Title: Kif15 (Kinesin-like protein KIF15) in Rattus norvegicus [Q7TSP2]

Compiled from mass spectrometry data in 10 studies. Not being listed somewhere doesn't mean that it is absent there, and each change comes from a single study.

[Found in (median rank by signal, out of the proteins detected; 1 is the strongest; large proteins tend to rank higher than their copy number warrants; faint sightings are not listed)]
* heart primordium: no. 650 of 7200 (1 study)
* primitive heart tube: no. 870 of 7100 (1 study)
* astrocytes: no. 1100 of 3700 (1 study)
* spermatocytes: no. 1600 of 4300 (1 study)
* thymus: no. 1500 of 3800 (1 study)
* spermatids: no. 1800 of 4200 (1 study)
* INS-1 832/13 cells: no. 1600 of 3200 (1 study)
* Sertoli cells: no. 1900 of 4400 (1 study)
* R28 cells: no. 2200 of 4200 (1 study)
* RCS cells: no. 2100 of 3400 (1 study)
* INS-1 cells: no. 2700 of 5000 (1 study)
* INS-1E cells: no. 4900 of 10000 (1 study)

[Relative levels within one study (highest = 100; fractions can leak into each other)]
* fractions of INS-1E cells: cytoplasm 100, whole 37

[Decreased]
* membrane-enriched fraction of rat L6 myoblast cell line differentiated into myotubes | 7-day myotubes vs undifferentiated myoblasts | 1.4x (n=3)

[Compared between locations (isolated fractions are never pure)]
* Rattus norvegicus INS-1E cells | cytoplasm vs total lysate | 2.1x higher (n=3)